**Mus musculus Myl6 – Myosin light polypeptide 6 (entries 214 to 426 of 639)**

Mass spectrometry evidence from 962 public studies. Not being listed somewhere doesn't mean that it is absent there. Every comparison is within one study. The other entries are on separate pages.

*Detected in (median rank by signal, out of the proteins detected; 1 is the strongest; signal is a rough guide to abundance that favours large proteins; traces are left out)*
- kidney — rank 360 of 5100 (27 studies, middle half 210 to 510)
- flexor digitorum brevis muscle — rank 210 of 1700 (1 study)
- morula — rank 260 of 2400 (4 studies, 220 to 300)
- back skin dermis — rank 230 of 1900 (1 study)
- 2-cell embryo — rank 230 of 1800 (2 studies, 200 to 250)
- blood myeloid cells — rank 410 of 6000 (1 study)
- synovial fluid — rank 240 of 2000 (1 study)
- cortical cultures (Mus musculus with Human alphaherpesvirus 1) — rank 340 of 4100 (1 study)
- forebrain — rank 380 of 4700 (2 studies, 310 to 440)
- cortical neurons — rank 380 of 4900 (9 studies, middle half 280 to 550)
- Purkinje cells — rank 280 of 2600 (1 study)
- right ventricle — rank 380 of 4800 (4 studies, 220 to 1000)
- pre-B cells — rank 300 of 3000 (2 studies, 47 to 560)
- 8-cell embryo — rank 240 of 1900 (4 studies, 220 to 260)
- dentate gyrus — rank 350 of 3800 (2 studies, 340 to 350)
- MIN6 cells — rank 420 of 5600 (2 studies, 280 to 570)
- 4-cell embryo — rank 240 of 1700 (4 studies, 190 to 240)
- Y1 cells — rank 340 of 3400 (1 study)
- kidney (Mus musculus with Mouse kidney parvovirus) — rank 260 of 2100 (1 study)
- spinal cord — rank 340 of 3300 (6 studies, 180 to 1100)
- tear fluid — rank 210 of 1300 (2 studies, 160 to 260)
- B cells — rank 460 of 6000 (3 studies, 220 to 580)
- tenocytes — rank 470 of 6200 (1 study)
- frontal cortex — rank 390 of 4200 (3 studies, 370 to 1200)
- germinal vesicle oocytes — rank 370 of 3800 (2 studies, 200 to 550)
- gonadal white adipose tissue — rank 200 of 1000 (1 study)
- lung tumor — rank 440 of 5000 (2 studies, 350 to 520)
- oocytes — rank 280 of 2000 (7 studies, 98 to 950)
- Pfa1 embryonic fibroblasts — rank 270 of 1900 (1 study)
- cerebellum — rank 400 of 3600 (11 studies, middle half 310 to 660)
- left ventricle — rank 460 of 4700 (6 studies, 170 to 1300)
- periodontal ligament — rank 150 of 500 (1 study)
- leukemia stem cells — rank 530 of 6100 (2 studies, 250 to 820)
- gastrocnemius muscle — rank 380 of 3100 (6 studies, 22 to 1200)
- hippocampal CA pyramidal cell layer — rank 430 of 3800 (1 study)
- small intestine epithelium — rank 470 of 4200 (2 studies, 63 to 870)
- trachea — rank 260 of 1300 (1 study)
- kidney tubules — rank 570 of 6100 (2 studies, 520 to 620)
- soleus muscle — rank 430 of 3500 (8 studies, middle half 340 to 1000)
- TtT/GF cells — rank 320 of 2000 (1 study)
- embryonic stem cells — rank 520 of 4900 (26 studies, middle half 400 to 720)
- lens fiber cells — rank 360 of 2300 (1 study)
- dorsal root ganglion macrophages — rank 330 of 1900 (1 study)
- hippocampal graft (Homo sapiens with Mus musculus) — rank 660 of 7600 (1 study)
- gastric epithelial cells — rank 510 of 4400 (1 study)
- CLU177 cells — rank 490 of 4100 (1 study)
- skeletal muscle — rank 460 of 3500 (14 studies, middle half 150 to 830)
- EpH4 cells — rank 330 of 1800 (1 study)
- naive CD8+ T cells — rank 540 of 4700 (2 studies, 480 to 590)
- striatum — rank 540 of 4700 (11 studies, middle half 480 to 830)
- hepatocytes — rank 450 of 3300 (5 studies, 88 to 2400)
- amniotic fluid — rank 190 of 530 (1 study)
- heart — rank 470 of 3400 (37 studies, middle half 370 to 650)
- cerebral cortex — rank 550 of 4500 (15 studies, middle half 410 to 1000)
- naive CD4+ T cells — rank 480 of 3500 (4 studies, 85 to 1100)
- hippocampus — rank 520 of 4100 (45 studies, middle half 420 to 780)
- neural stem cells — rank 490 of 3600 (4 studies, 100 to 1200)
- cortical neurons (Mus musculus with West Nile virus) — rank 580 of 4800 (1 study)
- dentate gyrus granule cell layer — rank 510 of 3700 (1 study)
- testis — rank 600 of 5200 (9 studies, middle half 300 to 850)
- embryo head — rank 720 of 7400 (1 study)
- mixed forebrain culture — rank 490 of 3300 (1 study)
- brain — rank 590 of 4400 (42 studies, middle half 380 to 790)
- pancreas — rank 620 of 4800 (4 studies, 320 to 1200)
- liver — rank 600 of 4500 (91 studies, middle half 440 to 900)
- tibialis anterior muscle — rank 400 of 1900 (4 studies, 340 to 480)
- LLC cells — rank 690 of 5500 (1 study)
- heart left ventricle — rank 470 of 2500 (8 studies, middle half 440 to 1000)
- cultured microglia — rank 800 of 7000 (1 study)
- ear dermis — rank 420 of 2000 (1 study)
- late 1-cell embryo — rank 700 of 5200 (2 studies, 180 to 1200)
- Th17 cells — rank 650 of 4600 (2 studies, 460 to 840)
- neural retina — rank 770 of 6200 (2 studies, 640 to 900)
- submandibular gland — rank 600 of 3900 (1 study)
- dorsal root ganglion — rank 850 of 7600 (2 studies, 340 to 1400)
- tail tendon — rank 470 of 2300 (1 study)
- muscle-tendon junction — rank 570 of 3400 (1 study)
- hepatocellular carcinoma tumor — rank 330 of 1100 (1 study)
- brown adipose tissue — rank 610 of 3800 (12 studies, middle half 370 to 900)
- cortex — rank 500 of 2500 (5 studies, 330 to 1100)
- muscle — rank 600 of 3500 (1 study)
- spermatogonia — rank 780 of 5900 (2 studies, 540 to 1000)
- diaphragm — rank 800 of 6100 (1 study)
- Th2 cells — rank 880 of 7200 (2 studies, 440 to 1300)
- peripheral nerve — rank 580 of 2900 (1 study)
- gastruloids — rank 760 of 5000 (1 study)
- lung tumor-derived cells — rank 460 of 1800 (1 study)
- tendon — rank 590 of 3000 (2 studies, 480 to 690)
- hippocampal slice culture — rank 460 of 1800 (1 study)
- heart infarct border zone — rank 580 of 2900 (1 study)
- immortalized macrophages — rank 640 of 3400 (2 studies, 610 to 670)
- lens — rank 610 of 3100 (2 studies, 580 to 640)
- retina — rank 680 of 3800 (12 studies, middle half 490 to 850)
- medial prefrontal cortex — rank 550 of 2400 (1 study)
- sperm — rank 750 of 4200 (3 studies, 380 to 1100)
- hypothalamus — rank 690 of 3600 (8 studies, middle half 620 to 890)
- thalamus — rank 830 of 5200 (2 studies, 650 to 1000)
- motor cortex — rank 530 of 2100 (1 study)
- ascites — rank 450 of 1500 (2 studies, 390 to 520)
- CGR8 cells — rank 940 of 6000 (1 study)
- embryonic heart ventricle — rank 270 of 500 (1 study)
- lymph node T cells — rank 1000 of 7000 (1 study)
- ventral tegmental area — rank 700 of 3200 (1 study)
- J774A.1 cells — rank 950 of 5900 (1 study)
- B16 cells — rank 930 of 5600 (1 study)
- brainstem — rank 880 of 5000 (2 studies, 690 to 1100)
- blood serum — rank 390 of 950 (2 studies, 320 to 460)
- J774A.1 cells (Mus musculus with Mycobacterium smegmatis) — rank 250 of 390 (1 study)
- spermatocytes — rank 1100 of 7000 (1 study)
- cardiomyocytes — rank 760 of 3400 (4 studies, 160 to 1400)
- cancer-associated fibroblasts — rank 970 of 5500 (1 study)
- ventral mesencephalon — rank 500 of 1500 (1 study)
- activated CD4+ T cells — rank 910 of 4600 (2 studies, 780 to 1000)
- nucleus accumbens — rank 550 of 1700 (4 studies, 400 to 1400)
- N9 microglia — rank 1100 of 6300 (1 study)
- type II pneumocytes — rank 560 of 1600 (1 study)
- round spermatids — rank 1100 of 6100 (2 studies)
- left atrium — rank 1000 of 5500 (1 study)
- cortical thymic epithelial cells — rank 770 of 2900 (1 study)
- late 2-cell embryo — rank 1000 of 5200 (2 studies, 180 to 1900)
- caudate putamen — rank 550 of 1500 (1 study)
- corpus callosum — rank 1100 of 5100 (2 studies, 810 to 1300)
- feces — rank 470 of 990 (1 study)
- prefrontal cortex — rank 1100 of 5600 (4 studies, 910 to 1300)
- urine — rank 380 of 640 (3 studies, 320 to 880)
- NSC-34 cells — rank 1200 of 6300 (1 study)
- cultured hippocampal neurons — rank 1000 of 4400 (1 study)
- cerebrospinal fluid — rank 700 of 1800 (3 studies, 420 to 970)
- spinal cord neural stem cells — rank 1200 of 5400 (1 study)
- midbrain — rank 1200 of 5100 (1 study)
- blood plasma — rank 510 of 960 (3 studies, 210 to 640)
- B16-F10 cells — rank 1500 of 7400 (1 study)
- medial forebrain bundle — rank 660 of 1500 (1 study)
- primary neurons — rank 1200 of 5000 (2 studies, 260 to 2200)
- quadriceps muscle — rank 1100 of 4000 (3 studies, 560 to 2100)
- visceral adipose tissue — rank 1400 of 6300 (2 studies)
- inhibitory forebrain neurons — rank 1100 of 3800 (1 study)
- right atrium — rank 1400 of 5500 (2 studies, 830 to 2000)
- triceps brachii muscle — rank 850 of 2000 (1 study)
- MH22a cells — rank 1600 of 6300 (1 study)
- subcutaneous adipose tissue — rank 1600 of 6200 (2 studies, 1500 to 1700)
- lineage-negative bone marrow cells — rank 1300 of 4000 (1 study)
- cecal contents (microbial community with Mus musculus) — rank 880 of 1800 (1 study)
- reticulocytes — rank 920 of 1900 (1 study)
- liver endothelial cells — rank 1300 of 4100 (1 study)
- extensor digitorum longus muscle — rank 1200 of 3400 (2 studies, 510 to 1900)
- spleen B cells — rank 1600 of 5900 (2 studies, 1200 to 2100)
- E0771 cells — rank 1700 of 6000 (1 study)
- lacrimal gland — rank 820 of 1500 (1 study)
- cortical projection neurons — rank 850 of 1400 (1 study)
- ML-1 cells — rank 1900 of 7000 (1 study)
- nucleus pulposus — rank 1600 of 4300 (1 study)
- rectus femoris muscle — rank 1500 of 2700 (1 study)
- spinal cord stem cell cultures — rank 2000 of 4900 (1 study)
- forebrain excitatory neurons — rank 3000 of 4700 (1 study)

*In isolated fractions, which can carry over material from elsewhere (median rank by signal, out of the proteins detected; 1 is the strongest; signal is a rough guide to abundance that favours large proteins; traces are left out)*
- lung, nuclear extract — rank 8 of 7400 (1 study)
- kidney, nuclear extract — rank 21 of 7200 (1 study)
- iKras PDAC cells, OOPS organic phase — rank 16 of 2600 (1 study)
- prostate dorsolateral lobe, extracellular matrix — rank 13 of 1200 (1 study)
- skeletal muscle, insoluble fraction — rank 17 of 1800 (1 study)
- lung, extracellular vesicles — rank 21 of 2600 (1 study)
- lung, insoluble fraction — rank 29 of 2000 (1 study)
- bone marrow neutrophils, neutrophil extracellular traps — rank 68 of 4600 (1 study)
- liver, nuclear extract — rank 89 of 6500 (1 study)
- bone marrow neutrophils, neutrophil extracellular traps (Mus musculus with SFTS virus) — rank 75 of 4200 (1 study)
- splenic dendritic cells, intracellular compartment — rank 46 of 1500 (1 study)
- RAW264.7 cells, phagosomes — rank 66 of 2800 (1 study)
- embryonic stem cells, mitotic chromosomes — rank 74 of 3100 (1 study)
- cortical neurons, membranes — rank 59 of 1900 (1 study)
- bone marrow, cytoplasm — rank 120 of 7300 (1 study)
- gonadal white adipocytes, culture medium — rank 120 of 6900 (1 study)
- lung, soluble fraction — rank 64 of 1900 (1 study)
- GT1-7 cells, mitochondria — rank 88 of 3400 (1 study)
- skeletal muscle, soluble fraction — rank 86 of 3100 (1 study)
- splenic dendritic cells, plasma membrane — rank 66 of 1400 (1 study)
- Neuro-2a cells, insoluble fraction — rank 53 of 800 (1 study)
- C2C12 cells, cytoplasm — rank 160 of 6900 (1 study)
- induced regulatory T cells, cell surface — rank 92 of 2400 (1 study)
- RAW264.7 cells, extracellular vesicles — rank 59 of 930 (1 study)
- astrocytes, culture medium — rank 120 of 3400 (1 study)
- sciatic nerve, myelin — rank 63 of 1000 (1 study)
- GT1-7 cells, light organelle pellet — rank 130 of 3500 (1 study)
- placenta, extracellular vesicles — rank 78 of 1200 (1 study)
- T cells, extracellular vesicles — rank 59 of 620 (1 study)
- adipocytes, extracellular vesicles — rank 100 of 1800 (1 study)
- MH-S cells, extracellular vesicles — rank 160 of 4300 (1 study)
- fibroblasts, culture medium — rank 110 of 1900 (2 studies, 80 to 140)
- iKras PDAC cells, RNA-bound proteins (OOPS interface) — rank 120 of 2200 (1 study)
- bone marrow-derived dendritic cells, phagosomes — rank 130 of 2300 (1 study)
- pancreatic cancer cells, culture medium — rank 160 of 2800 (1 study)
- MC3T3-E1 cells, matrix vesicles — rank 130 of 1600 (1 study)
- epiblast stem cells, chromatin — rank 200 of 4000 (1 study)
- cancer-associated fibroblasts, culture medium — rank 200 of 3400 (1 study)
- Matrigel, extracellular matrix — rank 77 of 460 (1 study)
- small intestinal epithelial cells, cytosol — rank 260 of 4900 (1 study)
- mast cell intracellular traps, secretome — rank 77 of 440 (1 study)
- T-cell blasts, T-cell immunological synaptosomes — rank 220 of 3300 (1 study)
- reprogrammed hepatocytes, culture medium — rank 160 of 1700 (1 study)
- bone marrow, membranes — rank 360 of 8500 (1 study)
- brain, extracellular vesicles — rank 240 of 3700 (1 study)
- embryonic fibroblasts, culture medium — rank 190 of 2300 (2 studies, 180 to 200)
- C2C12 cells, extracellular vesicles — rank 96 of 540 (1 study)
- Melan-a cells, culture medium — rank 130 of 850 (1 study)
- early differentiated embryonic stem cells, chromatin — rank 280 of 4200 (1 study)
- stem cells, chromatin — rank 290 of 4300 (1 study)
- Tm1 cells, culture medium — rank 140 of 940 (1 study)
- pancreatic cancer cell lines, culture medium — rank 120 of 650 (1 study)
- brain endothelial cells, extracellular vesicles — rank 320 of 4900 (1 study)
- mouse embryonic fibroblasts, extracellular vesicles — rank 89 of 380 (1 study)
- cytotoxic T cells, extracellular vesicles — rank 180 of 1500 (1 study)
- small intestinal epithelial cells, membranes — rank 370 of 6400 (1 study)
- primary neurons, culture medium — rank 100 of 470 (1 study)
- intestinal organoids, mitochondria — rank 260 of 2700 (1 study)